## TBC1D17 TBC1 domain family member 17 in Sus scrofa

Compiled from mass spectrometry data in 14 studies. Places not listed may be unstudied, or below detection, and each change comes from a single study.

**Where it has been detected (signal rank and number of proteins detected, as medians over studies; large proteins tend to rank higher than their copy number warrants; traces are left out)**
- pituitary gland: no. 2000 of 6400 (1 study)
- longissimus dorsi muscle: no. 2100 of 5100 (1 study)
- pancreas: no. 2400 of 6500 (2 studies, 2200 to 2500)
- skeletal muscle: no. 1700 of 3000 (1 study)
- lung: no. 2500 of 6100 (1 study)
- pancreatic ductal organoids: no. 3300 of 8300 (1 study)
- granulosa cells: no. 2400 of 4300 (1 study)
- left atrium: no. 2900 of 5200 (1 study)
- caudate nucleus: no. 2900 of 5100 (1 study)
- lung: no. 2800 of 4600 (1 study)
- liver: no. 3100 of 5600 (1 study)
- right atrium: no. 3000 of 5200 (1 study)
- right ventricle: no. 3000 of 5000 (1 study)
- endometrium: no. 3200 of 5100 (1 study)
- left ventricle: no. 3200 of 5000 (1 study)
- anterior pituitary cells: no. 4200 of 6400 (1 study)

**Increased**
- longissimus dorsi muscle of small-body Lijiang pigs | 6 months vs 0 months old, small-body Lijiang pigs | 1.8× (n=3)